Bos taurus DECR1, 2,4-dienoyl-CoA reductase 1

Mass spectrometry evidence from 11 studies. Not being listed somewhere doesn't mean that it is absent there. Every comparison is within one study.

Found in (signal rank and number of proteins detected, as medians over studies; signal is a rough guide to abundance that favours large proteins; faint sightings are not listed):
kidney  rank 280 of 5200 (1 study)
rumen epithelium  rank 530 of 3000 (1 study)
4-6 cell embryo  rank 430 of 1600 (1 study)
8-12 cell embryo  rank 420 of 1600 (1 study)
testis  rank 820 of 4400 (1 study)
embryo  rank 570 of 1700 (1 study)
cumulus cells  rank 860 of 2100 (1 study)
arcuate nucleus  rank 1300 of 4300 (1 study)
blastocyst  rank 920 of 2000 (1 study)
anterior pituitary  rank 1900 of 3800 (1 study)

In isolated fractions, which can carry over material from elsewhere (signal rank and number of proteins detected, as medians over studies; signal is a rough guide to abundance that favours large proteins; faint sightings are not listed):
heart, mitochondria  rank 190 of 3500 (1 study)

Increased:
corpus luteum of German Fleckvieh dairy cows | estrous cycle day 8-12 vs day 5-7 | 2.7x (n=8)
primary bovine myoblast lines derived from skeletal muscle and expanded in culture | conventional differentiation medium vs undifferentiated myoblasts in myoblast medium | 1.7x (n=2)